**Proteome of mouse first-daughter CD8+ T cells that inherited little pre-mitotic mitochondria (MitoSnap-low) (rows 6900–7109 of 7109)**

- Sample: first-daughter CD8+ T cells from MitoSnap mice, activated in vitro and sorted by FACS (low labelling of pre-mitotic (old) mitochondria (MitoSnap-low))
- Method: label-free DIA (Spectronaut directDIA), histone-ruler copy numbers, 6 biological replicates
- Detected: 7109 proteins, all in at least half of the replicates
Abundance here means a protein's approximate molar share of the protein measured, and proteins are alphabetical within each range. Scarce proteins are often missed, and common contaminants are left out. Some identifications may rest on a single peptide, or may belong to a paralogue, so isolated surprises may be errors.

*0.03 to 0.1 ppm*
- Abcg3 (ATP-binding cassette sub-family G member 3)
- Abhd18 (Protein ABHD18)
- Abl1 (Tyrosine-protein kinase ABL1)
- Acot12 (Acetyl-coenzyme A thioesterase)
- Actn2 (Alpha-actinin-2)
- Adam9 (Disintegrin and metalloproteinase domain-containing protein 9)
- Adipor1 (Adiponectin receptor protein 1)
- Aff4 (AF4/FMR2 family member 4)
- Agtpbp1 (Cytosolic carboxypeptidase 1)
- Aplp2 (Amyloid beta precursor like protein 2)
- Apobr (Apolipoprotein B receptor)
- Arhgap35 (Rho GTPase-activating protein 35)
- Arl13b (ADP-ribosylation factor-like protein 13B)
- Armc9 (LisH domain-containing protein ARMC9)
- Asxl2 (Putative Polycomb group protein ASXL2)
- Atg9a (Autophagy-related protein 9A)
- Bdp1 (Transcription factor TFIIIB component B'' homolog)
- Ccdc91 (Coiled-coil domain-containing protein 91)
- Ccnt2 (Cyclin-T2)
- Cd151 (CD151 antigen)
- Cep72 (Centrosomal protein of 72 kDa)
- Cep78 (Centrosomal protein of 78 kDa)
- Cep83 (Centrosomal protein of 83 kDa)
- Cilp2 (Cartilage intermediate layer protein 2)
- Cish (Cytokine-inducible SH2-containing protein)
- Crat (Carnitine O-acetyltransferase)
- Cubn (Cubilin)
- Cul7 (Cullin-7)
- Cxcr4 (C-X-C chemokine receptor type 4)
- Daglb (Diacylglycerol lipase-beta)
- Dcun1d4 (DCN1-like protein 4)
- Depdc5 (GATOR1 complex protein DEPDC5)
- Dipk1a (Divergent protein kinase domain 1A)
- Dmgdh (Dimethylglycine dehydrogenase, mitochondrial)
- Dnaaf2 (Protein kintoun)
- Dnah2 (Dynein axonemal heavy chain 2)
- E2f8 (Transcription factor E2F8)
- Fahd1 (Oxaloacetate tautomerase FAHD1, mitochondrial)
- Fam83d (Protein FAM83D)
- Fancb (Fanconi anemia group B protein homolog)
- Fastkd1 (FAST kinase domain-containing protein 1, mitochondrial)
- Fchsd1 (F-BAR and double SH3 domains protein 1)
- Fhip1b (FHF complex subunit HOOK-interacting protein 1B)
- Foxm1 (Forkhead box protein M1)
- Ggt7 (Glutathione hydrolase 7)
- Glce (D-glucuronyl C5-epimerase)
- Glyctk (Glycerate kinase)
- Gorasp1 (Golgi reassembly-stacking protein 1)
- Hace1 (E3 ubiquitin-protein ligase HACE1)
- Hic1 (Hypermethylated in cancer 1 protein)
- Hinfp (Histone H4 transcription factor)
- Jade1 (Protein Jade-1)
- Jmjd8 (JmjC domain-containing protein 8)
- Kat14 (Cysteine-rich protein 2-binding protein)
- Kbtbd3 (Kelch repeat and BTB domain-containing protein 3)
- Kif13a (Kinesin-like protein KIF13A)
- Kif24 (Kinesin-like protein KIF24)
- Klhdc10 (Kelch domain-containing protein 10)
- Klhl42 (Kelch-like protein 42)
- Krcc1 (Lysine-rich coiled-coil protein 1)
- Lcmt2 (tRNA wybutosine-synthesizing protein 4)
- Limk1 (LIM domain kinase 1)
- Lrrc42 (Leucine-rich repeat-containing protein 42)
- Macroh2a2 (Core histone macro-H2A.2)
- Marchf7 (E3 ubiquitin-protein ligase MARCHF7)
- Megf10 (Multiple epidermal growth factor-like domains protein 10)
- Mon1a (Vacuolar fusion protein MON1 homolog A)
- Mrc2 (C-type mannose receptor 2)
- Mtatp6 (ATP synthase F(0) complex subunit a)
- Mtrf1 (Peptide chain release factor 1, mitochondrial)
- Naa80 (N-alpha-acetyltransferase 80)
- Ncoa7 (Nuclear receptor coactivator 7)
- Ofd1 (Centriole and centriolar satellite protein OFD1)
- Oog2 (Oogenesin-2)
- Pacs2 (Phosphofurin acidic cluster sorting protein 2)
- Pcdh12 (Protocadherin-12)
- Pced1b (PC-esterase domain-containing protein 1B)
- Pcmtd1 (Protein-L-isoaspartate O-methyltransferase domain-containing protein 1)
- Pcnx3 (Pecanex-like protein 3)
- Pitpnm2 (Membrane-associated phosphatidylinositol transfer protein 2)
- Plod2 (Procollagen-lysine,2-oxoglutarate 5-dioxygenase 2)
- Plxnc1 (Plexin-C1)
- Pnpla8 (Calcium-independent phospholipase A2-gamma)
- Polg (DNA polymerase subunit gamma-1)
- Ppfia3 (Liprin-alpha-3)
- Ppfibp1 (Liprin-beta-1)
- Ppp1r16b (Protein phosphatase 1 regulatory inhibitor subunit 16B)
- Pter (N-acetyltaurine hydrolase)
- Ptprg (Receptor-type tyrosine-protein phosphatase gamma)
- Pxmp2 (Peroxisomal membrane protein 2)
- Rad54b (DNA repair and recombination protein RAD54B)
- Rbms2 (RNA-binding motif, single-stranded-interacting protein 2)
- Resf1 (Retroelement silencing factor 1)
- Rft1 (Man(5)GlcNAc(2)-PP-dolichol translocation protein RFT1)
- Rfxank (DNA-binding protein RFXANK)
- Rit1 (GTP-binding protein Rit1)
- Rsc1a1 (Regulatory solute carrier protein family 1 member 1)
- S1pr4 (Sphingosine 1-phosphate receptor 4)
- Sirt3 (NAD-dependent protein deacetylase sirtuin-3)
- Slc12a6 (Solute carrier family 12 member 6)
- Slc26a5 (Prestin)
- Slc35e2a (Solute carrier family 35 member E2A)
- Slc39a4 (Zinc transporter ZIP4)
- Slfn5 (Schlafen family member 5)
- Snrk (SNF-related serine/threonine-protein kinase)
- Snrnp48 (U11/U12 small nuclear ribonucleoprotein 48 kDa protein)
- Sorcs1 (VPS10 domain-containing receptor SorCS1)
- Spint2 (Kunitz-type protease inhibitor 2)
- Ssh3 (Protein phosphatase Slingshot homolog 3)
- St7 (Suppressor of tumorigenicity 7 protein)
- Stxbp1 (Syntaxin-binding protein 1)
- Sufu (Suppressor of fused homolog)
- Syne2 (Nesprin-2)
- Tacc2 (Transforming acidic coiled-coil-containing protein 2)
- Talpid3 (Protein TALPID3)
- Tep1 (Telomerase protein component 1)
- Tepsin (AP-4 complex accessory subunit Tepsin)
- Tet3 (Methylcytosine dioxygenase TET3)
- Tex14 (Inactive serine/threonine-protein kinase TEX14)
- Tfcp2 (Alpha-globin transcription factor CP2)
- Thap4 (Peroxynitrite isomerase THAP4)
- Thumpd2 (U6 snRNA (guanine-N(2))-methyltransferase THUMPD2)
- Tie1 (Tyrosine-protein kinase receptor Tie-1)
- Tmem163 (Transmembrane protein 163)
- Tmem94 (Transmembrane protein 94)
- Top1mt (DNA topoisomerase I, mitochondrial)
- Trub2 (Pseudouridylate synthase TRUB2, mitochondrial)
- Ttc3 (E3 ubiquitin-protein ligase TTC3)
- Txlnb (Beta-taxilin)
- Ulk1 (Serine/threonine-protein kinase ULK1)
- Uroc1 (Urocanate hydratase)
- Zdhhc15 (Palmitoyltransferase ZDHHC15)
- Zfp60 (Zinc finger protein 60)
- Zmat3 (Zinc finger matrin-type protein 3)
- Znf667 (Zinc finger protein 667)
- Znf691 (Zinc finger protein 691)
- Znrf3 (E3 ubiquitin-protein ligase ZNRF3)
- Zscan21 (Zinc finger and SCAN domain-containing protein 21)
- Zzz3 (ZZ-type zinc finger-containing protein 3)

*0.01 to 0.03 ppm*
- Aadat (Kynurenine/alpha-aminoadipate aminotransferase, mitochondrial)
- Arhgap21 (Rho GTPase-activating protein 21)
- Atf6b (Cyclic AMP-dependent transcription factor ATF-6 beta)
- Bltp1 (Bridge-like lipid transfer protein family member 1)
- Capn15 (Calpain-15)
- Cdk8 (Cyclin-dependent kinase 8)
- Cfap97 (Cilia- and flagella-associated protein 97)
- Clasrp (CLK4-associating serine/arginine rich protein)
- Cnnm4 (Metal transporter CNNM4)
- Col11a1 (Collagen alpha-1(XI) chain)
- Col19a1 (Collagen alpha-1(XIX) chain)
- Egr1 (Early growth response protein 1)
- Fcsk (L-fucose kinase)
- Fggy (FGGY carbohydrate kinase domain-containing protein)
- Foxn3 (Forkhead box protein N3)
- Gpr180 (Integral membrane protein GPR180)
- Hyls1 (Centriolar and ciliogenesis-associated protein HYLS1)
- Itga2 (Integrin alpha-2)
- Jarid2 (Protein Jumonji)
- Jmy (Junction-mediating and -regulatory protein)
- Kif1c (Kinesin-like protein KIF1C)
- Kif2b (Kinesin-like protein KIF2B)
- Kif7 (Kinesin-like protein KIF7)
- Lama2 (Laminin subunit alpha-2)
- Lrrc58 (Leucine-rich repeat-containing protein 58)
- Luzp1 (Leucine zipper protein 1)
- Mapk8ip3 (C-Jun-amino-terminal kinase-interacting protein 3)
- Mynn (Myoneurin)
- Ncoa1 (Nuclear receptor coactivator 1)
- Neurl4 (Neuralized-like protein 4)
- Odf2l (Protein BCAP)
- Ogfod2 (2-oxoglutarate and iron-dependent oxygenase domain-containing protein 2)
- Pde10a (cAMP and cAMP-inhibited cGMP 3',5'-cyclic phosphodiesterase 10A)
- Pear1 (Platelet endothelial aggregation receptor 1)
- Pikfyve (1-phosphatidylinositol 3-phosphate 5-kinase)
- Pla2g4e (Cytosolic phospholipase A2 epsilon)
- Ranbp6 (Ran-binding protein 6)
- Rnf6 (E3 ubiquitin-protein ligase RNF6)
- Setd5 (Histone-lysine N-methyltransferase SETD5)
- Sipa1l3 (Signal-induced proliferation-associated 1-like protein 3)
- Slc38a9 (Neutral amino acid transporter 9)
- Snx14 (Sorting nexin-14)
- Sos2 (Son of sevenless homolog 2)
- Spry1 (Protein sprouty homolog 1)
- Stx2 (Syntaxin-2)
- Tec (Tyrosine-protein kinase Tec)
- Tjp3 (Tight junction protein ZO-3)
- Tmc6 (Transmembrane channel-like protein 6)
- Tmub2 (Transmembrane and ubiquitin-like domain-containing protein 2)
- Tnks1bp1 (182 kDa tankyrase-1-binding protein)
- Topors (E3 ubiquitin-protein ligase Topors)
- Trim41 (E3 ubiquitin-protein ligase TRIM41)
- Ttc17 (Tetratricopeptide repeat protein 17)
- Ush1c (Harmonin)
- Wee1 (Wee1-like protein kinase)
- Zbed6 (Zinc finger BED domain-containing protein 6)
- Zc3hav1l (Zinc finger CCCH-type antiviral protein 1-like)
- Zgrf1 (5'-3' DNA helicase ZGRF1)
- Znf629 (Zinc finger protein 629)

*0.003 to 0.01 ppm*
- Adcy3 (Adenylate cyclase type 3)
- Ash1l (Histone-lysine N-methyltransferase ASH1L)
- Aunip (Aurora kinase A- and ninein-interacting protein)
- Cryab (Alpha-crystallin B chain)
- Pign (GPI ethanolamine phosphate transferase 1)
- Rab3d (Ras-related protein Rab-3D)
- Rbak (RB-associated KRAB zinc finger protein)
- Togaram1 (TOG array regulator of axonemal microtubules protein 1)
- Zfyve16 (Zinc finger FYVE domain-containing protein 16)

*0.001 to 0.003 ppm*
- Dtnb (Dystrobrevin beta)
- Smox (Spermine oxidase)
- Tnrc6c (Trinucleotide repeat-containing gene 6C protein)